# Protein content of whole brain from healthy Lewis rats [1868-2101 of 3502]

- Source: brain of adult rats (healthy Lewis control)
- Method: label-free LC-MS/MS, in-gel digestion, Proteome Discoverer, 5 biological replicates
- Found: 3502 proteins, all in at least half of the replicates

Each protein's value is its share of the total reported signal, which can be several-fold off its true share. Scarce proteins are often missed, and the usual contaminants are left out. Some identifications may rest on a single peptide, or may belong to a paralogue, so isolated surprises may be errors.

1868. Ak2: 28 ppm
1869. EDM14059.1: 28 ppm
1870. NP_001158129.2 – Fc fragment of IgG binding protein precursor: 28 ppm
1871. EDL85381.1 – protein tyrosine kinase 2 beta, isoform CRA_a: 28 ppm
1872. XP_228753.4 – histone deacetylase 6: 28 ppm
1873. XP_017452747.1 – septin-8 isoform X6: 28 ppm
1874. Rpl34: 27 ppm
1875. EDL88728.1 – stathmin-like 3, isoform CRA_a: 27 ppm
1876. Ptpre: 27 ppm
1877. XP_006232705.1 – rho guanine nucleotide exchange factor 2 isoform X2: 27 ppm
1878. NP_001099632.1 – Phospholipase ABHD3: 27 ppm
1879. Fxyd7: 27 ppm
1880. NP_001032293.1 – nuclear RNA export factor 7: 27 ppm
1881. XP_006243497.1 – cell cycle control protein 50A isoform X1: 27 ppm
1882. Atp5mpl: 27 ppm
1883. XP_017444794.1 – ATPase family AAA domain-containing protein 1 isoform X1: 27 ppm
1884. Lhpp: 27 ppm
1885. EDL83799.1 – WD repeat domain 13 (predicted), isoform CRA_a: 27 ppm
1886. XP_006240000.1 – UMP-CMP kinase 2, mitochondrial isoform X1: 27 ppm
1887. EDM06685.1 – cytoglobin, isoform CRA_a: 27 ppm
1888. XP_006250950.1 – ubiquitin carboxyl-terminal hydrolase 46 isoform X1: 27 ppm
1889. Khdrbs1: 27 ppm
1890. Tpm4: 27 ppm
1891. EDM15049.1 – asparagine synthetase, isoform CRA_a: 27 ppm
1892. XP_003754229.1 – 60S ribosomal protein L10-like: 27 ppm
1893. BAC24018.1 – Gm2 activator protein: 27 ppm
1894. Itpka: 27 ppm
1895. Synj2bp: 27 ppm
1896. NP_001009602.1 – Actin-related protein 10: 27 ppm
1897. NP_001100683.1 – Ubiquitin-like modifier-activating enzyme 6: 26 ppm
1898. EDL97214.1 – rCG60635, isoform CRA_a: 26 ppm
1899. Eif1a: 26 ppm
1900. XP_006229613.1 – isocitrate dehydrogenase: 26 ppm
1901. Pdap1: 26 ppm
1902. NP_001128006.1 – BTB/POZ domain-containing protein 17 precursor: 26 ppm
1903. Agfg1: 26 ppm
1904. XP_006227918.1 – 1-acyl-sn-glycerol-3-phosphate acyltransferase delta isoform X1: 26 ppm
1905. NP_001101181.1 – Putative helicase MOV-10: 26 ppm
1906. Abcb8: 26 ppm
1907. NP_001094193.1 – ADP-dependent glucokinase precursor: 26 ppm
1908. Mybbp1a: 26 ppm
1909. Plpp3: 26 ppm
1910. Pld3: 26 ppm
1911. Dpp7: 26 ppm
1912. Aldh1a1: 26 ppm, detected in 4 of 5
1913. NP_001178745.2 – Constitutive coactivator of PPAR-gamma-like protein 1: 26 ppm
1914. XP_006246583.1 – epsin-2 isoform X1: 26 ppm
1915. EDL95577.1 – reticulocalbin 2: 26 ppm
1916. S100a1: 26 ppm
1917. Psme2: 26 ppm
1918. Mapk10: 26 ppm
1919. NP_001041371.2 – Mitotic checkpoint protein BUB3: 26 ppm
1920. EDM06123.1 – rCG35185, isoform CRA_a: 26 ppm
1921. XP_003748811.1 – splicing factor U2AF 65 kDa subunit isoform X1: 26 ppm
1922. NP_001029328.1 – Trafficking protein particle complex subunit 9: 26 ppm
1923. Tmem109: 26 ppm
1924. XP_006224632.1 – stAR-related lipid transfer protein 9 isoform X1: 26 ppm
1925. NP_001102762.1 – Probable ATP-dependent RNA helicase DDX6: 26 ppm
1926. EDM17472.1 – ATPase, Ca++ transporting, cardiac muscle, fast twitch 1, isoform CRA_b: 26 ppm
1927. Timm8b: 25 ppm
1928. Gabbr1: 25 ppm
1929. AAR83748.1 – S15 ribosomal protein, partial: 25 ppm
1930. Grm4: 25 ppm
1931. Ggact: 25 ppm
1932. Map1s: 25 ppm
1933. NP_001011899.2 – trifunctional purine biosynthetic protein adenosine-3: 25 ppm
1934. XP_001059344.1 – isochorismatase domain-containing protein 2A: 25 ppm
1935. EDM07412.1 – rCG54396, isoform CRA_c: 25 ppm
1936. Uba3: 25 ppm
1937. Vps45: 25 ppm
1938. Galm: 25 ppm
1939. Anxa1: 25 ppm
1940. XP_008774393.1 – rho guanine nucleotide exchange factor 33 isoform X1: 25 ppm
1941. XP_006254735.1 – transcription elongation regulator 1 isoform X1: 25 ppm
1942. AAM28879.1 – cytochrome oxidase subunit III (mitochondrion): 25 ppm, detected in 4 of 5
1943. XP_006246015.1 – C-Jun-amino-terminal kinase-interacting protein 3 isoform X1: 25 ppm
1944. XP_006229206.1 – protein arginine N-methyltransferase 1 isoform X1: 25 ppm
1945. Tmx2: 25 ppm
1946. Cpq: 25 ppm
1947. NP_001163796.1 – Alpha-actinin-2: 25 ppm
1948. AAA56909.1 – Tenascin, partial: 25 ppm
1949. Emc8: 25 ppm
1950. Ccdc22: 25 ppm
1951. Omp: 25 ppm
1952. XP_001055676.4 – ATP-dependent Clp protease proteolytic subunit, mitochondrial: 25 ppm
1953. NP_001102899.1 – translocase of inner mitochondrial membrane 8A2: 24 ppm, detected in 4 of 5
1954. Cnot9: 24 ppm
1955. XP_017455141.1 – phospholipase DDHD1 isoform X1: 24 ppm
1956. XP_001074062.3 – coronin-2B: 24 ppm
1957. XP_017452143.1 – splicing factor 3B subunit 1 isoform X1: 24 ppm
1958. XP_017445123.1 – synaptotagmin-7 isoform X1: 24 ppm
1959. XP_002724768.1 – coiled-coil domain-containing protein 14 isoform X1: 24 ppm
1960. NP_001258135.1 – Ubiquitin carboxyl-terminal hydrolase 24: 24 ppm
1961. NP_001011917.1 – Calcium-binding protein 39-like: 24 ppm
1962. EDL86308.1 – structural maintenance of chromosomes 1 like 1 (S. cerevisiae), isoform CRA_b: 24 ppm
1963. XP_006234656.1 – diacylglycerol kinase zeta isoform X1: 24 ppm
1964. NP_001257467.1 – calmodulin regulator protein PCP4 LPI isoform: 24 ppm, detected in 4 of 5
1965. AAI61812.1 – Clec2l protein, partial: 24 ppm
1966. XP_017456058.1 – disco-interacting protein 2 homolog C isoform X5: 24 ppm
1967. EDM00687.1 – Ras-like without CAAX 1 (predicted), isoform CRA_a: 24 ppm
1968. XP_008761577.1 – GTPase KRas isoform X3: 24 ppm
1969. Brox: 24 ppm
1970. Ufm1: 24 ppm, detected in 4 of 5
1971. Gpr37: 24 ppm
1972. EDL82590.1 – similar to OL-protocadherin isoform (predicted), isoform CRA_a: 24 ppm
1973. XP_008765857.1 – gamma-aminobutyric acid receptor subunit beta-2 isoform X2: 24 ppm
1974. XP_006226740.1 – ran-binding protein 3 isoform X1: 24 ppm
1975. NP_001103028.1 – Histone-lysine N-methyltransferase SETD7: 24 ppm
1976. NP_001099588.1 – Tubulin alpha chain-like 3: 24 ppm
1977. NP_001007667.1 – Mitochondrial chaperone BCS1: 23 ppm
1978. XP_006243000.1 – ubiquitin conjugation factor E4 A isoform X1: 23 ppm
1979. Stub1: 23 ppm
1980. Idi1: 23 ppm
1981. XP_006252380.1 – plastin-2 isoform X1: 23 ppm
1982. Hgs: 23 ppm
1983. Hmox2: 23 ppm
1984. XP_008767563.1 – nuclear GTPase SLIP-GC: 23 ppm
1985. Dnm2: 23 ppm
1986. Cadm1: 23 ppm
1987. NP_001178789.1 – Actin-related protein 3B: 23 ppm
1988. BAA24351.1: 23 ppm
1989. Nap1l1: 23 ppm
1990. XP_006241833.1 – 5-oxoprolinase isoform X1: 23 ppm
1991. Stx6: 23 ppm
1992. Hexb: 23 ppm
1993. XP_017457660.1 – peroxiredoxin-4 isoform X2: 23 ppm
1994. Gskip: 23 ppm, detected in 3 of 5
1995. Hnrnpa2b1: 23 ppm
1996. Fgf1: 23 ppm
1997. Stat3: 23 ppm
1998. Erlin2: 23 ppm
1999. NP_001102150.1 – Poly(ADP-ribose) glycohydrolase ARH3: 23 ppm
2000. NP_001102018.1 – 60S ribosomal protein L22-like 1: 23 ppm
2001. Sae1: 23 ppm
2002. XP_008773849.1 – probable phospholipid-transporting ATPase IIA isoform X2: 23 ppm
2003. Tmsb4x: 23 ppm
2004. XP_001058594.2 – prefoldin subunit 3 isoform X2: 22 ppm, detected in 4 of 5
2005. Dusp15: 22 ppm
2006. Stk24: 22 ppm
2007. EDM15826.1 – Eukaryotic translation initiation factor 3, subunit 6 interacting protein: 22 ppm
2008. Lamb2: 22 ppm
2009. XP_008756266.1 – 40S ribosomal protein S18-like: 22 ppm
2010. Ist1: 22 ppm
2011. XP_006255144.1 – casein kinase II subunit alpha' isoform X1: 22 ppm
2012. Prkca: 22 ppm
2013. NP_001100076.2 – NFU1 iron-sulfur cluster scaffold homolog, mitochondrial precursor: 22 ppm
2014. NP_001014793.1 – Importin subunit alpha-3: 22 ppm
2015. Carhsp1: 22 ppm
2016. XP_006245988.1 – TBC1 domain family member 24 isoform X1: 22 ppm
2017. Rps12: 22 ppm
2018. Tmem35a: 22 ppm
2019. Gdi1: 22 ppm
2020. Pip4k2b: 22 ppm
2021. AAI58862.1 – branched chain keto acid dehydrogenase E1, beta polypeptide: 22 ppm
2022. EDM10456.1: 22 ppm
2023. XP_008763072.1 – ena/VASP-like protein isoform X1: 22 ppm
2024. NP_001101033.1 – Parkinson disease 7 domain-containing protein 1: 22 ppm
2025. XP_006257142.1 – disks large homolog 3 isoform X1: 22 ppm
2026. EDL80197.1 – mitochondrial ribosomal protein S26 (predicted), isoform CRA_a: 22 ppm
2027. Eif2s3: 22 ppm
2028. XP_006246211.1 – clathrin interactor 1 isoform X1: 22 ppm
2029. AAI05901.1 – decapping enzyme, scavenger: 22 ppm
2030. NP_001013223.2 – Myelin expression factor 2: 22 ppm
2031. NP_001013211.1 – Nucleolysin TIAR: 22 ppm
2032. XP_006240148.1 – E3 ubiquitin-protein ligase HECTD1 isoform X1: 22 ppm
2033. EDM17564.1 – rCG39275, isoform CRA_b: 22 ppm
2034. Pecr: 22 ppm
2035. NP_001100109.1 – OTU domain-containing protein 6B: 22 ppm
2036. XP_001063027.2 – heterogeneous nuclear ribonucleoprotein L-like: 22 ppm
2037. NP_001035217.1 – Required for meiotic nuclear division protein 1 homolog: 22 ppm
2038. EDL74999.1 – translocator of inner mitochondrial membrane 44, isoform CRA_b: 22 ppm
2039. XP_017453232.1 – growth factor receptor-bound protein 2-like, partial: 22 ppm
2040. NP_001102746.1 – Retinol dehydrogenase 14: 22 ppm
2041. Rmdn1: 22 ppm
2042. NP_001013234.2 – Zinc finger and BTB domain-containing protein 48: 21 ppm
2043. Pycr2: 21 ppm
2044. Tsg101: 21 ppm
2045. NP_001292142.1 – Clustered mitochondria protein homolog: 21 ppm
2046. XP_006234420.1 – secernin-3 isoform X1: 21 ppm
2047. EDM02550.1: 21 ppm, detected in 4 of 5
2048. Plppr4: 21 ppm
2049. Cpe: 21 ppm
2050. XP_006256034.1 – 1-acyl-sn-glycerol-3-phosphate acyltransferase alpha isoform X1: 21 ppm
2051. XP_017444823.1 – interactor protein for cytohesin exchange factors 1 isoform X2: 21 ppm
2052. ACF07922.1 – Cysteine-sulfinate decarboxylase: 21 ppm
2053. XP_017459034.1 – pleckstrin homology domain-containing family O member 2 isoform X2: 21 ppm
2054. XP_006241030.1 – DAZ-associated protein 1 isoform X1: 21 ppm
2055. Atxn10: 21 ppm
2056. Wdsub1: 21 ppm
2057. Tecpr1: 21 ppm
2058. Sh3gl1: 21 ppm
2059. Emc2: 21 ppm
2060. NP_001128710.1 – Twinfilin-2: 21 ppm
2061. AAI58738.1 – Txndc12 protein, partial: 21 ppm, detected in 4 of 5
2062. XP_002728937.1 – cytosolic purine 5'-nucleotidase isoform X2: 21 ppm
2063. XP_006244150.1 – nuclease EXOG, mitochondrial isoform X1: 21 ppm
2064. Q642A4 – UPF0598 protein C8orf82 homolog: 21 ppm
2065. EDL76250.1 – Eukaryotic translation termination factor 1: 21 ppm
2066. EDL88028.1: 21 ppm
2067. NP_001065244.1 – BolA-like protein 1: 21 ppm
2068. NP_001102314.1 – MAP6 domain-containing protein 1: 21 ppm
2069. Ssr4: 20 ppm
2070. Tpm2: 20 ppm
2071. Vamp7: 20 ppm
2072. NP_001099394.1 – Coiled-coil-helix-coiled-coil-helix domain-containing protein 2: 20 ppm
2073. Tmem163: 20 ppm
2074. Mb: 20 ppm
2075. EDM16319.1 – rCG59689, isoform CRA_b: 20 ppm
2076. NP_001100529.1 – ATP-dependent RNA helicase DDX42: 20 ppm
2077. NP_001102591.1 – signal transducing adapter molecule 1: 20 ppm
2078. EDM08137.1 – basal cell adhesion molecule, isoform CRA_a: 20 ppm
2079. EDM03811.1 – ATPase, H transporting, lysosomal V0 subunit c, isoform CRA_c: 20 ppm
2080. XP_006226632.1 – plexin-B1: 20 ppm
2081. XP_002726322.2 – prefoldin subunit 4 isoform X1: 20 ppm
2082. NP_001163814.1 – Protein transport protein SEC61 subunit alpha: 20 ppm
2083. XP_006238444.1 – S-methyl-5'-thioadenosine phosphorylase isoform X1: 20 ppm, detected in 4 of 5
2084. Pgam2: 20 ppm
2085. NP_001094303.1 – Mitochondrial carrier homolog 1: 20 ppm
2086. NP_001100124.1 – protein transport protein Sec61 subunit beta: 20 ppm
2087. XP_006247157.1 – myeloperoxidase isoform X1: 20 ppm
2088. Eno3: 20 ppm
2089. XP_006248441.1 – golgin subfamily B member 1 isoform X1: 20 ppm
2090. XP_008770082.1 – phosphoribosyltransferase domain-containing protein 1 isoform X1: 20 ppm
2091. XP_221997.5 – gap junction gamma-3 protein isoform X1: 20 ppm
2092. EDL98933.1 – rCG22366, isoform CRA_b: 20 ppm
2093. NP_001155883.1 – ephrin type-A receptor 4 precursor: 20 ppm
2094. Agap2: 20 ppm
2095. Spryd4: 20 ppm
2096. Krt8: 20 ppm
2097. XP_008764415.1 – neural cell adhesion molecule 1 isoform X3: 20 ppm
2098. NP_001099868.1 – calcium uniporter protein, mitochondrial precursor: 20 ppm
2099. XP_008769598.1 – rho guanine nucleotide exchange factor 7 isoform X1: 20 ppm
2100. EDL85910.1 – glutathione synthetase, isoform CRA_c: 20 ppm
2101. Pmpcb: 19 ppm